Escherichia coli BW25113 argR deletion versus wild type in M9 glucose medium

ArgR is the E. coli arginine repressor. Together with arginine, it binds operator sites and represses the arg biosynthesis genes and some arginine uptake genes. An argR single-gene deletion and its wild-type parent BW25113 were both grown in M9 minimal medium with glucose and no added amino acids, and whole-cell proteomes were compared.

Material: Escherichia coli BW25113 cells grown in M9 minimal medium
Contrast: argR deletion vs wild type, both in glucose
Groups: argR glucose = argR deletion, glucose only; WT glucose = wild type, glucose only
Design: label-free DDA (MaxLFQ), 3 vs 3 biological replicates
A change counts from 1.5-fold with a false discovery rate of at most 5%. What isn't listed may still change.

Of 1509 proteins tested, 42 were higher and 21 lower in “argR glucose” than in “WT glucose”.

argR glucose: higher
argI: 19×; argB: 10×; argF: 9.2×; argA: 5.6×; argH: 5.3×; artJ: 5.2×; argG: 4.3×; argC: 4.2×; argE: 3.7×; yciF: 2.9×; argD: 2.4×; gadA: 2.4×; flgM: 2.3×; ydeI: 2.3×; slp: 2.1×; metB: 2×; yciE: 2×; osmC: 2×; osmB: 1.8×; yghA: 1.8×; moaB: 1.7×; curA: 1.7×; yedP: 1.7×; hisC: 1.7×; ybdL: 1.7×; metAS: 1.7×.
hcxA: 1.7×; hdeB: 1.6×; hisD: 1.6×; ahr: 1.6×; hmp: 1.6×; hdhA: 1.6×; sodC: 1.6×; metC: 1.6×; hisB: 1.6×; hisA: 1.6×; otsB: 1.6×; hisH: 1.6×; talA: 1.5×; leuA: 1.5×; artP: 1.5×; hisF: 1.5×.

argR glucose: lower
borD: 5.2×; stpA: 3.6×; lamB: 2×; dps: 1.9×; thrB: 1.8×; livG: 1.8×; malE: 1.7×; iscU: 1.7×; ydcI: 1.7×; livM: 1.7×; ilvA: 1.6×; lysP: 1.6×; gatB: 1.6×; mepS: 1.6×; yedF: 1.6×; aldA: 1.6×; mqo: 1.5×.

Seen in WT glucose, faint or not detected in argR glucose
ubiH: 3/3 replicates; yfdI: 3/3 replicates; rsmF: 3/3 replicates; argR: 3/3 replicates.

Almost every enzyme of arginine biosynthesis (ArgA through ArgI) rises in the deletion, along with the arginine-binding transport protein ArtJ, and ArgR itself was detected only in the wild type. Even without added arginine, the cells' own arginine partly represses these genes in wild type. Other shifts such as lower StpA and the prophage lipoprotein BorD may reflect differences between the two strains rather than loss of ArgR.